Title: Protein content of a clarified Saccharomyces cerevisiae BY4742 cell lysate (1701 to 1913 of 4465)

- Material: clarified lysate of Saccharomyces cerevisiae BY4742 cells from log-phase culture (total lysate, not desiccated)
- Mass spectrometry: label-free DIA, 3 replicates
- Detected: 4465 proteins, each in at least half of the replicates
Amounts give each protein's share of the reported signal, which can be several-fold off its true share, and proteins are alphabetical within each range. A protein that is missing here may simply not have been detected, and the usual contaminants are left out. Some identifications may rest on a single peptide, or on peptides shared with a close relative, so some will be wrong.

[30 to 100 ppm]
- ACH1 Acetyl-CoA hydrolase
- ADH2 Alcohol dehydrogenase 2
- ANB1 Eukaryotic translation initiation factor 5A-2
- APA2 Diadenosine 5',5'''-P1,P4-tetraphosphate phosphorylase 2
- APS3 AP-3 complex subunit sigma
- ARL1 ADP-ribosylation factor-like protein 1
- ARP4 Actin-related protein 4
- AYR1 NADPH-dependent 1-acyldihydroxyacetone phosphate reductase
- BDF1 Bromodomain-containing factor 1
- BEM1 Bud emergence protein 1
- BIO2 Biotin synthase, mitochondrial
- BPL1 Biotin--protein ligase
- BRR2 Pre-mRNA-splicing helicase BRR2
- BUD22 Bud site selection protein 22
- BUD6 Bud site selection protein 6
- BUL1 Ubiquitin ligase-binding protein BUL1
- CAB3 Coenzyme A biosynthesis protein 3
- CAT8 Regulatory protein CAT8
- CDC34 Ubiquitin-conjugating enzyme E2-34 kDa
- CDC55 Protein phosphatase PP2A regulatory subunit B
- CDC9 DNA ligase 1
- CHS1 Chitin synthase 1
- CIS3 Cell wall mannoprotein CIS3
- CLA4 Serine/threonine-protein kinase CLA4
- CNA1 Serine/threonine-protein phosphatase 2B catalytic subunit A1
- COX6 Cytochrome c oxidase subunit 6, mitochondrial
- CPP1 Lipid-anchored plasma membrane protein CPP1
- CYB5 Cytochrome b5
- CYR1 Adenylate cyclase
- DEG1 tRNA pseudouridine(38/39) synthase
- DPB11 DNA replication regulator DPB11
- DSL1 Protein transport protein DSL1
- DUS1 tRNA-dihydrouridine(16/17) synthase [NAD(P)(+)]
- DYN2 Dynein light chain 1, cytoplasmic
- ECM31 3-methyl-2-oxobutanoate hydroxymethyltransferase
- ECT1 Ethanolamine-phosphate cytidylyltransferase
- EEB1 Medium-chain fatty acid ethyl ester synthase/esterase 1
- EMC4 ER membrane protein complex subunit 4
- EMP24 Endosomal protein P24B
- EPS1 ER-retained PMA1-suppressing protein 1
- ESF2 Pre-rRNA-processing protein ESF2
- FCF1 rRNA-processing protein FCF1
- FCY2 Purine-cytosine permease FCY2
- FDC1 Ferulic acid decarboxylase 1
- FES1 Hsp70 nucleotide exchange factor FES1
- FMP52 Protein FMP52, mitochondrial
- FPK1 Flippase kinase 1
- FRA1 Putative Xaa-Pro aminopeptidase FRA1
- FUN30 ATP-dependent helicase FUN30
- GAD1 Glutamate decarboxylase
- GAL11 Mediator of RNA polymerase II transcription subunit 15
- GDE1 Glycerophosphocholine phosphodiesterase GDE1
- GEA2 ARF guanine-nucleotide exchange factor 2
- GGA1 ADP-ribosylation factor-binding protein GGA1
- GLG1 Glycogenin-1
- GLO4 Hydroxyacylglutathione hydrolase, mitochondrial
- GPI16 GPI transamidase component GPI16
- GPM3 Phosphoglycerate mutase 3
- GRX8 Glutaredoxin-8
- GSY2 Glycogen [starch] synthase isoform 2
- GYP6 GTPase-activating protein GYP6
- HAL5 Serine/threonine-protein kinase HAL5
- HAT1 Histone acetyltransferase type B catalytic subunit
- HBS1 Elongation factor 1 alpha-like protein
- HEL2 E3 ubiquitin-protein ligase HEL2
- HEM15 Ferrochelatase, mitochondrial
- HPR1 THO complex subunit HPR1
- HSM3 DNA mismatch repair protein HSM3
- HSP12 12 kDa heat shock protein
- HSP42 Heat shock protein 42
- HUA1 Proline-rich protein HUA1
- HUB1 Ubiquitin-like modifier HUB1
- IAH1 Isoamyl acetate-hydrolyzing esterase
- INP52 Polyphosphatidylinositol phosphatase INP52
- IRE1 Serine/threonine-protein kinase/endoribonuclease IRE1
- IXR1 Intrastrand cross-link recognition protein
- KCS1 Inositol hexakisphosphate kinase 1
- KTR4 Probable mannosyltransferase KTR4
- LAS17 Proline-rich protein LAS17
- LCB2 Serine palmitoyltransferase 2
- LEC1 PX domain-containing protein LEC1
- LSM1 LSM1-LSM7 complex subunit LSM1
- LST4 Protein LST4
- LTP1 Low molecular weight phosphotyrosine protein phosphatase
- MBA1 Inner membrane mitoribosome receptor MBA1, mitochondrial
- MCM2 DNA replication licensing factor MCM2
- MED11 Mediator of RNA polymerase II transcription subunit 11
- MEF1 Elongation factor G, mitochondrial
- MHP1 MAP-homologous protein 1
- MLH2 DNA mismatch repair protein MLH2
- MNN11 Probable alpha-1,6-mannosyltransferase MNN11
- MON2 Protein MON2
- MPD1 Protein disulfide-isomerase MPD1
- MRP1 Small ribosomal subunit protein mS43
- MRPL3 Large ribosomal subunit protein mL44
- MRPL8 Large ribosomal subunit protein bL17m
- MRPS18 Small ribosomal subunit protein uS11m
- MSB3 GTPase-activating protein GYP3
- MSD1 Aspartate--tRNA ligase, mitochondrial
- MSK1 Lysine--tRNA ligase, mitochondrial
- MTR3 Exosome complex component MTR3
- NAF1 H/ACA ribonucleoprotein complex non-core subunit NAF1
- NBP35 Cytosolic Fe-S cluster assembly factor NBP35
- NOP19 Nucleolar protein 19
- NUP1 Nucleoporin NUP1
- NUP188 Nucleoporin NUP188
- OCA1 Putative tyrosine-protein phosphatase OCA1
- PAC2 Protein PAC2
- PAH1 Phosphatidic acid phosphohydrolase 1
- PAM17 Presequence translocated-associated motor subunit PAM17, mitochondrial
- PAN2 PAN2-PAN3 deadenylation complex catalytic subunit PAN2
- PBS2 MAP kinase kinase PBS2
- PEX22 Peroxisome assembly protein 22
- PHO4 Phosphate system positive regulatory protein PHO4
- PHO91 Low-affinity phosphate transporter PHO91
- PIK1 Phosphatidylinositol 4-kinase PIK1
- PIN3 [PSI+] inducibility protein 3
- PML1 Pre-mRNA leakage protein 1
- POP2 Poly(A) ribonuclease POP2
- PRI1 DNA primase small subunit
- PSY2 Serine/threonine-protein phosphatase 4 regulatory subunit 3
- PSY4 Serine/threonine-protein phosphatase 4 regulatory subunit 2
- PTH2 Peptidyl-tRNA hydrolase 2
- PTI1 Protein PTI1
- RAD6 Ubiquitin-conjugating enzyme E2 2
- RAT1 5'-3' exoribonuclease 2
- REB1 DNA-binding protein REB1
- REX4 RNA exonuclease 4
- RFS1 Protein RFS1
- RGD1 RHO GTPase-activating protein RGD1
- RGR1 Mediator of RNA polymerase II transcription subunit 14
- RIB5 Riboflavin synthase
- RKM1 Ribosomal lysine N-methyltransferase 1
- RKR1 E3 ubiquitin-protein ligase listerin
- RNA14 mRNA 3'-end-processing protein RNA14
- RNH202 Ribonuclease H2 subunit B
- RNH70 RNA exonuclease 1
- RRP17 Ribosomal RNA-processing protein 17
- RRP8 25S rRNA (adenine(645)-N(1))-methyltransferase
- RSC9 Chromatin structure-remodeling complex subunit RSC9
- RSM10 Small ribosomal subunit protein uS10m
- RSR1 Ras-related protein RSR1
- RTC3 Restriction of telomere capping protein 3
- RTT107 Regulator of Ty1 transposition protein 107
- RXT2 Transcriptional regulatory protein RXT2
- SAP185 SIT4-associating protein SAP185
- SAS10 Something about silencing protein 10
- SCS7 Ceramide very long chain fatty acid hydroxylase SCS7
- SEC10 Exocyst complex component SEC10
- SEC6 Exocyst complex component SEC6
- SEY1 Protein SEY1
- SFT1 Protein transport protein SFT1
- SLC1 1-acyl-sn-glycerol-3-phosphate acyltransferase
- SMD1 Small nuclear ribonucleoprotein Sm D1
- SMX3 Small nuclear ribonucleoprotein F
- SNC2 Synaptobrevin homolog 2
- SNF7 Vacuolar-sorting protein SNF7
- SPE2 S-adenosylmethionine decarboxylase proenzyme
- SRB6 Mediator of RNA polymerase II transcription subunit 22
- STB6 Protein STB6
- STE20 Serine/threonine-protein kinase STE20
- STF2 ATPase-stabilizing factor 15 kDa protein
- SWD2 COMPASS component SWD2
- TAF4 Transcription initiation factor TFIID subunit 4
- TAH18 NADPH-dependent diflavin oxidoreductase 1
- TCB1 Tricalbin-1
- THG1 tRNA(His) guanylyltransferase
- THO2 THO complex subunit 2
- TIP41 Type 2A phosphatase activator TIP41
- TLG1 t-SNARE affecting a late Golgi compartment protein 1
- TMA17 Translation machinery-associated protein 17
- TMA64 Translation machinery-associated protein 64
- TMC1 AN1-type zinc finger protein TMC1
- TOM40 Mitochondrial import receptor subunit TOM40
- TRE2 Putative zinc metalloprotease TRE2
- TRM13 tRNA:m(4)X modification enzyme TRM13
- TRM7 tRNA (cytidine(32)/guanosine(34)-2'-O)-methyltransferase
- TY1B-OL Transposon Ty1-OL Gag-Pol polyprotein
- UGA1 4-aminobutyrate aminotransferase
- UTP11 U3 small nucleolar RNA-associated protein 11
- VAC14 Vacuole morphology and inheritance protein 14
- VHS2 Protein VHS2
- VPS45 Vacuolar protein sorting-associated protein 45
- XRS2 DNA repair protein XRS2
- YBL055C Deoxyribonuclease Tat-D
- YET3 Endoplasmic reticulum transmembrane protein 3
- YFR016C Uncharacterized protein YFR016C
- YGL185C Putative 2-hydroxyacid dehydrogenase YGL185C
- YGR130C Uncharacterized protein YGR130C
- YHR112C Uncharacterized trans-sulfuration enzyme YHR112C
- YIP4 Protein YIP4
- YML6 Large ribosomal subunit protein uL4m
- YMR31 Alpha-ketoglutarate dehydrogenase subunit 4, mitochondrial
- YNL050C Uncharacterized protein YNL050C
- YPI1 Type 1 phosphatases regulator YPI1
- YPT6 GTP-binding protein YPT6
- YRB30 Ran-specific GTPase-activating protein 30
- YRO2 Protein YRO2

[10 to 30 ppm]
- AFG1 Protein AFG1
- EDC1 Enhancer of mRNA-decapping protein 1
- GRH1 GRASP65 homolog protein 1
- MOT1 TATA-binding protein-associated factor MOT1
- NBA1 Protein NBA1
- PET191 Mitochondrial protein PET191
- PFF1 Vacuolar membrane protease
- PTC5 [Pyruvate dehydrogenase [acetyl-transferring]]-phosphatase 1, mitochondrial
- PTK2 Serine/threonine-protein kinase PTK2/STK2
- SET2 Histone-lysine N-methyltransferase, H3 lysine-36 specific
- SKP2 F-box protein SKP2
- SPP41 Protein SPP41
- SRB2 Mediator of RNA polymerase II transcription subunit 20
- YAP1 AP-1-like transcription factor YAP1
- YCF1 Metal resistance protein YCF1